## yidC, Membrane protein insertase YidC, Acinetobacter baumannii [D0CG03]

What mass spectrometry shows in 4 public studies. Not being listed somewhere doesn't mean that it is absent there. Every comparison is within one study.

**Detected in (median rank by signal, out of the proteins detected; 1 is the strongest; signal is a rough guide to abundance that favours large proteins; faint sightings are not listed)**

- cultured cells [no. 310 of 2000 (2 studies, 260 to 370)]

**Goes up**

- lyophilized vs flash-frozen cell pellets before bead-beating [cultured Acinetobacter baumannii multi-drug resistant environmental strain AB472 cells grown in LB broth]: 6.9x (n=5)

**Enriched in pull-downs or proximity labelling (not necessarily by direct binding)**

- XPP probe vs DMSO, UV irradiated, membranes [avidin pull-downs from membrane fraction of Acinetobacter baumannii ATCC 19606 cells]: 2.9x (n=4)
- 1x MIC photoaffinity probe with UV vs the same probe without UV [Acinetobacter baumannii ATCC 17978 cultures, streptavidin pull-downs after photoaffinity labelling]: quantified only in 1x probe (n=4)